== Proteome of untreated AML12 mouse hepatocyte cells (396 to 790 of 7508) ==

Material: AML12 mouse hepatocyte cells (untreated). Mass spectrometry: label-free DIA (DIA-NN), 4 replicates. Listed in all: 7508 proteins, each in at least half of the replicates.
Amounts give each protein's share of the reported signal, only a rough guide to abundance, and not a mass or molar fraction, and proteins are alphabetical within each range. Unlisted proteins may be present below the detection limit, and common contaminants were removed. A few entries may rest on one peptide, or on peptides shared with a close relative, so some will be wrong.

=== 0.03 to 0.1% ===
Acadl Long-chain specific acyl-CoA dehydrogenase, mitochondrial
Acads Short-chain specific acyl-CoA dehydrogenase, mitochondrial
Acp1 Low molecular weight phosphotyrosine protein phosphatase
Adi1 Acireductone dioxygenase
Ak2 Adenylate kinase 2, mitochondrial
Ak3 GTP:AMP phosphotransferase AK3, mitochondrial
Akap12 A-kinase anchor protein 12
Akr1a1 Aldo-keto reductase family 1 member A1
Akr1c13 Aldo-keto reductase family 1 member C13
Aldh9a1 4-trimethylaminobutyraldehyde dehydrogenase
Anxa6/Anxa4 Annexin A6
Anxa8 Annexin A8
Ap2m1 AP-2 complex subunit mu
Apex1 DNA repair nuclease/redox regulator APEX1
Arl6ip5 PRA1 family protein 3
Arl8a/Arl8b ADP-ribosylation factor-like protein 8A
Arpc1b Actin-related protein 2/3 complex subunit 1B
Atp1a1 Sodium/potassium-transporting ATPase subunit alpha-1
Atp1a3/Atp1a2/Atp1a1 Sodium/potassium-transporting ATPase subunit alpha-3
Atp2a2 Sarcoplasmic/endoplasmic reticulum calcium ATPase 2
Atp5f1d ATP synthase F(1) complex subunit delta, mitochondrial
Atp5me ATP synthase F(0) complex subunit e, mitochondrial
Banf1 Barrier-to-autointegration factor
Bax Apoptosis regulator BAX
Bzw1 eIF5-mimic protein 2
Cacybp Calcyclin-binding protein
Calm1/Calm2/Calm3 Calmodulin-1
Cand1 Cullin-associated NEDD8-dissociated protein 1
Cap1/Cap2 Adenylyl cyclase-associated protein 1
Capns1 Calpain small subunit 1
Caprin1 Caprin-1
Capza1/Capza2 F-actin-capping protein subunit alpha-1
Capzb F-actin-capping protein subunit beta
Cars1 Cysteine--tRNA ligase, cytoplasmic
Casp3 Caspase-3
Cat Catalase
Cdk1 Cyclin-dependent kinase 1
Cmpk1 UMP-CMP kinase
Copa Coatomer subunit alpha
Copb2 Coatomer subunit beta'
Copz1 Coatomer subunit zeta-1
Ctnna1 Catenin alpha-1
Ctnnd1 Catenin delta-1
Ctsd Cathepsin D
Ctsz Cathepsin Z
Cttn Src substrate cortactin
Cyp51a1 Lanosterol 14-alpha demethylase
Dars1 Aspartate--tRNA ligase, cytoplasmic
Ddah1 N(G),N(G)-dimethylarginine dimethylaminohydrolase 1
Ddb1 DNA damage-binding protein 1
Ddost Dolichyl-diphosphooligosaccharide--protein glycosyltransferase 48 kDa subunit
Ddx6 Probable ATP-dependent RNA helicase DDX6
Dhfr Dihydrofolate reductase
Dhx9 ATP-dependent RNA helicase A
Dpp3 Dipeptidyl peptidase 3
Dync1h1 Cytoplasmic dynein 1 heavy chain 1
Eif1a/Eif1ax Eukaryotic translation initiation factor 1A
Eif2s1 Eukaryotic translation initiation factor 2 subunit 1
Eif2s3x/Eif2s3y Eukaryotic translation initiation factor 2 subunit 3, X-linked
Eif3b Eukaryotic translation initiation factor 3 subunit B
Eif3d Eukaryotic translation initiation factor 3 subunit D
Eif3f Eukaryotic translation initiation factor 3 subunit F
Eif3l Eukaryotic translation initiation factor 3 subunit L
Eif4g1 Eukaryotic translation initiation factor 4 gamma 1
Eif4h Eukaryotic translation initiation factor 4H
Eno3 Beta-enolase
Eprs1 Bifunctional glutamate/proline--tRNA ligase
Etf1 Eukaryotic peptide chain release factor subunit 1
Etfa Electron transfer flavoprotein subunit alpha, mitochondrial
Etfb Electron transfer flavoprotein subunit beta
Fdps Farnesyl pyrophosphate synthase
Fh Fumarate hydratase, mitochondrial
Fmr1/Fxr1/Fxr2 Fragile X messenger ribonucleoprotein 1
Fv4 Retrovirus-related Env polyprotein from Fv-4 locus
G3bp1 Ras GTPase-activating protein-binding protein 1
Galk1 Galactokinase
Gclm Glutamate--cysteine ligase regulatory subunit
Gldc Glycine dehydrogenase (decarboxylating), mitochondrial
Glrx3 Glutaredoxin-3
Gmps GMP synthase [glutamine-hydrolyzing]
Gnai1/Gnai2/Gnat2/… Guanine nucleotide-binding protein G(i) subunit alpha-1
Gnai2 Guanine nucleotide-binding protein G(i) subunit alpha-2
Gnb1/Gnb2 Guanine nucleotide-binding protein G(I)/G(S)/G(T) subunit beta-1
Gpd1 Glycerol-3-phosphate dehydrogenase [NAD(+)], cytoplasmic
Grpel1 GrpE protein homolog 1, mitochondrial
Gsn Gelsolin
Gsta2/Gsta3 Glutathione S-transferase A2
Hdlbp Vigilin
Hmgcs1 Hydroxymethylglutaryl-CoA synthase, cytoplasmic
Hnrnpa0 Heterogeneous nuclear ribonucleoprotein A0
Hnrnpl Heterogeneous nuclear ribonucleoprotein L
Hsd17b10 3-hydroxyacyl-CoA dehydrogenase type-2
Iars1 Isoleucine--tRNA ligase, cytoplasmic
Idh2 Isocitrate dehydrogenase [NADP], mitochondrial
Idh3a Isocitrate dehydrogenase [NAD] subunit alpha, mitochondrial
Idi1 Isopentenyl-diphosphate Delta-isomerase 1
Immt MICOS complex subunit Mic60
Impa1 Inositol monophosphatase 1
Impdh2 Inosine-5'-monophosphate dehydrogenase 2
Ipo7 Importin-7
Iqgap1 Ras GTPase-activating-like protein IQGAP1
Iqgap2/Iqgap1 Ras GTPase-activating-like protein IQGAP2
Itgb1 Integrin beta-1
Kars1 Lysine--tRNA ligase
Khsrp Far upstream element-binding protein 2
Kpna2 Importin subunit alpha-1
Lck/Hck/Fgr/… Proto-oncogene tyrosine-protein kinase LCK
Lcp1/Pls3 Plastin-2
Lgals3 Galectin-3
Macroh2a1 Core histone macro-H2A.1
Magoh Protein mago nashi homolog
Maoa Amine oxidase [flavin-containing] A
Mat2a S-adenosylmethionine synthase isoform type-2
Mcm2 DNA replication licensing factor MCM2
Mcm7 DNA replication licensing factor MCM7
Mtap S-methyl-5'-thioadenosine phosphorylase
Mvp Major vault protein
Mybbp1a Myb-binding protein 1A
Myo1c Unconventional myosin-Ic
Nap1l1 Nucleosome assembly protein 1-like 1
Nherf1 Na(+)/H(+) exchange regulatory cofactor NHE-RF1
Nolc1 Nucleolar and coiled-body phosphoprotein 1
Nop2 28S rRNA (cytosine-C(5))-methyltransferase
Npm3 Nucleoplasmin-3
Nsdhl Sterol-4-alpha-carboxylate 3-dehydrogenase, decarboxylating
Ola1 Obg-like ATPase 1
Paics Bifunctional phosphoribosylaminoimidazole carboxylase/phosphoribosylaminoimidazole succinocarboxamide synthetase
Pcbd1 Pterin-4-alpha-carbinolamine dehydratase
Pdha1 Pyruvate dehydrogenase E1 component subunit alpha, somatic form, mitochondrial
Pklr Pyruvate kinase PKLR
Plac8 Placenta-specific gene 8 protein
Plin3 Perilipin-3
Pls1/Lcp1/Pls3 Plastin-1
Pnp Purine nucleoside phosphorylase
Por NADPH--cytochrome P450 reductase
Ppa1 Inorganic pyrophosphatase
Ppp2cb/Ppp2ca Serine/threonine-protein phosphatase 2A catalytic subunit beta isoform
Ppp2r1a Serine/threonine-protein phosphatase 2A 65 kDa regulatory subunit A alpha isoform
Prmt1 Protein arginine N-methyltransferase 1
Prpf19 Pre-mRNA-processing factor 19
Psma4 Proteasome subunit alpha type-4
Psma5 Proteasome subunit alpha type-5
Psma7 Proteasome subunit alpha type-7
Psmb2 Proteasome subunit beta type-2
Psmc1 26S proteasome regulatory subunit 4
Psmc5 26S proteasome regulatory subunit 8
Psmd11 26S proteasome non-ATPase regulatory subunit 11
Psmd13 26S proteasome non-ATPase regulatory subunit 13
Psmd3 26S proteasome non-ATPase regulatory subunit 3
Psmd7 26S proteasome non-ATPase regulatory subunit 7
Qars1 Glutamine--tRNA ligase
Rab14 Ras-related protein Rab-14
Rab18 Ras-related protein Rab-18
Rala/Ralb Ras-related protein Ral-A
Ranbp1 Ran-specific GTPase-activating protein
Rap1a/Rap1b Ras-related protein Rap-1A
Rars1 Arginine--tRNA ligase, cytoplasmic
Rbmxl1/Rbmx RNA binding motif protein, X-linked-like-1
Rpl18a Large ribosomal subunit protein eL20
Rpl22l1 Ribosomal protein eL22-like 1
Rpl36a Large ribosomal subunit protein eL42
Rpl38 Large ribosomal subunit protein eL38
Rpn1 Dolichyl-diphosphooligosaccharide--protein glycosyltransferase subunit 1
Rpn2 Dolichyl-diphosphooligosaccharide--protein glycosyltransferase subunit 2
Rps15 Small ribosomal subunit protein uS19
Rps27l Small ribosomal subunit protein eS27-like
Rtn3 Reticulon-3
Rtn4 Reticulon-4
Ruvbl2 RuvB-like 2
S100a10 Protein S100-A10
Sars1 Serine--tRNA ligase, cytoplasmic
Sdha Succinate dehydrogenase [ubiquinone] flavoprotein subunit, mitochondrial
Sec61a1 Protein transport protein Sec61 subunit alpha isoform 1
Serpinh1 Serpin H1
Sh3bgrl Adapter Sh3bgrl
Smurf1 E3 ubiquitin-protein ligase SMURF1
Snrpd2 Small nuclear ribonucleoprotein Sm D2
Sod1 Superoxide dismutase [Cu-Zn]
Sorbs2 Sorbin and SH3 domain-containing protein 2
Sri Sorcin
Srm Spermidine synthase
Ssb Lupus La protein homolog
Stard10 START domain-containing protein 10
Stmn1/Stmn2 Stathmin
Tardbp TAR DNA-binding protein 43
Tars1 Threonine--tRNA ligase 1, cytoplasmic
Tmem109 Voltage-gated monoatomic cation channel TMEM109
Tpm1 Tropomyosin alpha-1 chain
Tubb2a/Tubb2b Tubulin beta-2A chain
Twf1 Twinfilin-1
Txnrd1 Thioredoxin reductase 1, cytoplasmic
U2af1 Splicing factor U2AF 35 kDa subunit
U2af2 Splicing factor U2AF 65 kDa subunit
Ugt1a2/Ugt1a9/Ugt1a1/… UDP-glucuronosyltransferase 1-2
Uqcrc1 Cytochrome b-c1 complex subunit 1, mitochondrial
Uqcrc2 Cytochrome b-c1 complex subunit 2, mitochondrial
Usp5 Ubiquitin carboxyl-terminal hydrolase 5
Vamp8 Vesicle-associated membrane protein 8
Vars1 Valine--tRNA ligase
Vps35 Vacuolar protein sorting-associated protein 35

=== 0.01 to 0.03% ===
Aars1 Alanine--tRNA ligase, cytoplasmic
Abce1 ATP-binding cassette sub-family E member 1
Abcf2 ATP-binding cassette sub-family F member 2
Acaa2 3-ketoacyl-CoA thiolase, mitochondrial
Acadm Medium-chain specific acyl-CoA dehydrogenase, mitochondrial
Acat2 Acetyl-CoA acetyltransferase, cytosolic
Acot1/Acot4/Acot3/… Acyl-coenzyme A thioesterase 1
Acot7 Cytosolic acyl coenzyme A thioester hydrolase
Actr1a/Actr1b Alpha-centractin
Adh5 Alcohol dehydrogenase class-3
Adk Adenosine kinase
Aifm1 Apoptosis-inducing factor 1, mitochondrial
Alyref/Alyref2 THO complex subunit 4
Ap2a1/Ap2a2 AP-2 complex subunit alpha-1
Ap2a2 AP-2 complex subunit alpha-2
Ap2b1 AP-2 complex subunit beta
Arcn1 Coatomer subunit delta
Atad1 Outer mitochondrial transmembrane helix translocase
Atox1 Copper transport protein ATOX1
Atp4a/Atp1a3/Atp1a2/… Potassium-transporting ATPase alpha chain 1
Atp5f1e ATP synthase F(1) complex subunit epsilon, mitochondrial
Atp5pb ATP synthase peripheral stalk subunit b, mitochondrial
Atp6v1a V-type proton ATPase catalytic subunit A
Atp6v1b2/Atp6v1b1 V-type proton ATPase subunit B, brain isoform
Bag2 BAG family molecular chaperone regulator 2
Bpnt1 3'(2'),5'-bisphosphate nucleotidase 1
Bsg Basigin
Bub3 Mitotic checkpoint protein BUB3
Cavin1 Caveolae-associated protein 1
Cd2ap CD2-associated protein
Cd63 CD63 antigen
Cdc37 Hsp90 co-chaperone Cdc37
Cdc42 Cell division control protein 42 homolog
Cdipt CDP-diacylglycerol--inositol 3-phosphatidyltransferase
Clta Clathrin light chain A
Comt Catechol O-methyltransferase
Copb1 Coatomer subunit beta
Coro1b Coronin-1B
Cotl1 Coactosin-like protein
Cox5a Cytochrome c oxidase subunit 5A, mitochondrial
Cse1l Exportin-2
Cstb Cystatin-B
Ctbp1/Ctbp2 C-terminal-binding protein 1
Ctbp2 C-terminal-binding protein 2
Dad1 Dolichyl-diphosphooligosaccharide--protein glycosyltransferase subunit DAD1
Ddt D-dopachrome decarboxylase
Ddx1 ATP-dependent RNA helicase DDX1
Ddx39b Spliceosome RNA helicase Ddx39b
Dhx15 ATP-dependent RNA helicase DHX15
Dhx8/Dhx15 ATP-dependent RNA helicase DHX8
Dnpep Aspartyl aminopeptidase
Dpysl2 Dihydropyrimidinase-related protein 2
Echs1 Enoyl-CoA hydratase, mitochondrial
Ehd1 EH domain-containing protein 1
Eif3g Eukaryotic translation initiation factor 3 subunit G
Eif3h Eukaryotic translation initiation factor 3 subunit H
Eif3i Eukaryotic translation initiation factor 3 subunit I
Eif3k Eukaryotic translation initiation factor 3 subunit K
Eif4a3 Eukaryotic initiation factor 4A-III
Eif4b Eukaryotic translation initiation factor 4B
Eif4e Eukaryotic translation initiation factor 4E
Entpd2 Ectonucleoside triphosphate diphosphohydrolase 2
Ephx1 Epoxide hydrolase 1
Erh Enhancer of rudimentary homolog
F11r Junctional adhesion molecule A
Fah Fumarylacetoacetase
Farsb Phenylalanine--tRNA ligase beta subunit
Ftcd Formimidoyltransferase-cyclodeaminase
Fubp1 Far upstream element-binding protein 1
Gart Trifunctional purine biosynthetic protein adenosine-3
Gfus GDP-L-fucose synthase
Glul Glutamine synthetase
Gpd2 Glycerol-3-phosphate dehydrogenase, mitochondrial
Gprc5a Retinoic acid-induced protein 3
Gstm6/Gstm1/Gstm2/… Glutathione S-transferase Mu 6
H1-1 Histone H1.1
H3c1/H3c2 Histone H3.1
H6pd GDH/6PGL endoplasmic bifunctional protein
Hadhb Trifunctional enzyme subunit beta, mitochondrial
Hars1/Hars2 Histidine--tRNA ligase, cytoplasmic
Hdac1/Hdac2 Histone deacetylase 1
Hdgf Hepatoma-derived growth factor
Hmga2 High mobility group protein HMGI-C
Hmgb2 High mobility group protein B2
Hmgcs2/Hmgcs1 Hydroxymethylglutaryl-CoA synthase, mitochondrial
Hspa4l Heat shock 70 kDa protein 4L
Hsph1 Heat shock protein 105 kDa
Hyou1 Hypoxia up-regulated protein 1
Ipo5 Importin-5
Itga3 Integrin alpha-3
Khdrbs1 KH domain-containing, RNA-binding, signal transduction-associated protein 1
Krt7 Keratin, type II cytoskeletal 7
Lamp1 Lysosome-associated membrane glycoprotein 1
Lap3 Cytosol aminopeptidase
Lars1 Leucine--tRNA ligase, cytoplasmic
Lgals9 Galectin-9
Lonp1 Lon protease homolog, mitochondrial
Lsm4 U6 snRNA-associated Sm-like protein LSm4
Mad2l1 Mitotic spindle assembly checkpoint protein MAD2A
Mapk1 Mitogen-activated protein kinase 1
Mat2b Methionine adenosyltransferase 2 subunit beta
Matr3 Matrin-3
Mcm5 DNA replication licensing factor MCM5
Mcm6 DNA replication licensing factor MCM6
Mrto4 mRNA turnover protein 4 homolog
Mthfd1 C-1-tetrahydrofolate synthase, cytoplasmic
Mthfd1l Monofunctional C1-tetrahydrofolate synthase, mitochondrial
Myadm Myeloid-associated differentiation marker
Myef2 Myelin expression factor 2
Nans N-acetylneuraminate-9-phosphate synthase
Napa Alpha-soluble NSF attachment protein
Ndufa13 NADH dehydrogenase [ubiquinone] 1 alpha subcomplex subunit 13
Nedd4 E3 ubiquitin-protein ligase NEDD4
Nop56 Nucleolar protein 56
Nsfl1c NSFL1 cofactor p47
Nudc Nuclear migration protein nudC
Nudt5 ADP-sugar pyrophosphatase
Ogdh 2-oxoglutarate dehydrogenase complex component E1
Pacsin2 Protein kinase C and casein kinase substrate in neurons protein 2
Pck2 Phosphoenolpyruvate carboxykinase [GTP], mitochondrial
Pdap1 28 kDa heat- and acid-stable phosphoprotein
Pdcd6ip Programmed cell death 6-interacting protein
Pfdn1 Prefoldin subunit 1
Pgrmc1 Membrane-associated progesterone receptor component 1
Pls3 Plastin-3
Plvap/Hnrnpm Plasmalemma vesicle-associated protein
Ppid Peptidyl-prolyl cis-trans isomerase D
Ppl Periplakin
Prep Prolyl endopeptidase
Prxl2a Peroxiredoxin-like 2A
Psma3 Proteasome subunit alpha type-3
Psmb1 Proteasome subunit beta type-1
Psmb3 Proteasome subunit beta type-3
Psmb4 Proteasome subunit beta type-4
Psmb5 Proteasome subunit beta type-5
Psmc2 26S proteasome regulatory subunit 7
Psmd1 26S proteasome non-ATPase regulatory subunit 1
Psmd12 26S proteasome non-ATPase regulatory subunit 12
Psmd14 26S proteasome non-ATPase regulatory subunit 14
Psmd4 26S proteasome non-ATPase regulatory subunit 4
Psmd6 26S proteasome non-ATPase regulatory subunit 6
Psmd8 26S proteasome non-ATPase regulatory subunit 8
Pycr2 Pyrroline-5-carboxylate reductase 2
Rab2a/Rab2b Ras-related protein Rab-2A
Rad23b UV excision repair protein RAD23 homolog B
Raly RNA-binding protein Raly
Ranbp6/Ipo5 Ran-binding protein 6
Rangap1 Ran GTPase-activating protein 1
Rbm39 RNA-binding protein 39
Rbm8a RNA-binding protein 8A
Rcc2 Protein RCC2
Rpl21 Large ribosomal subunit protein eL21
Rps17 Small ribosomal subunit protein eS17
Ruvbl1 RuvB-like 1
Sarnp SAP domain-containing ribonucleoprotein
Scpep1 Retinoid-inducible serine carboxypeptidase
Sdhb Succinate dehydrogenase [ubiquinone] iron-sulfur subunit, mitochondrial
Sec11a Signal peptidase complex catalytic subunit SEC11A
Sec31a Protein transport protein Sec31A
Sec61b Protein transport protein Sec61 subunit beta
Sec61g Protein transport protein Sec61 subunit gamma
Septin2 Septin-2
Septin7 Septin-7
Sf3b3 Splicing factor 3B subunit 3
Shmt1/Shmt2 Serine hydroxymethyltransferase, cytosolic
Slc3a2 Amino acid transporter heavy chain SLC3A2
Slc6a6 Sodium- and chloride-dependent taurine transporter
Snrpb Small nuclear ribonucleoprotein-associated protein B
Snu13 NHP2-like protein 1
Spr Sepiapterin reductase
Sptan1 Spectrin alpha chain, non-erythrocytic 1
Sptbn1 Spectrin beta chain, non-erythrocytic 1
Srsf6 Serine/arginine-rich splicing factor 6
Stmn2 Stathmin-2
Stt3a Dolichyl-diphosphooligosaccharide--protein glycosyltransferase subunit STT3A
Taf6l TAF6-like RNA polymerase II p300/CBP-associated factor-associated factor 65 kDa subunit 6L
Tbcb Tubulin-folding cofactor B
Tecr Very-long-chain enoyl-CoA reductase
Tjp1 Tight junction protein 1
Tjp2 Tight junction protein 2
Tmed10 Transmembrane emp24 domain-containing protein 10
Tnpo1 Transportin-1
Top2a DNA topoisomerase 2-alpha
Trim32 E3 ubiquitin-protein ligase TRIM32
Trmt112 Multifunctional methyltransferase subunit TRM112-like protein
Uba2 SUMO-activating enzyme subunit 2
Ube2i SUMO-conjugating enzyme UBC9
Ube2l3 Ubiquitin-conjugating enzyme E2 L3
Ube2m NEDD8-conjugating enzyme Ubc12
Ubxn1 UBX domain-containing protein 1
Ugp2 UTP--glucose-1-phosphate uridylyltransferase
Ush1c Harmonin
Vapb/Vapa Vesicle-associated membrane protein-associated protein B
Vil1 Villin-1
Vps26a Vacuolar protein sorting-associated protein 26A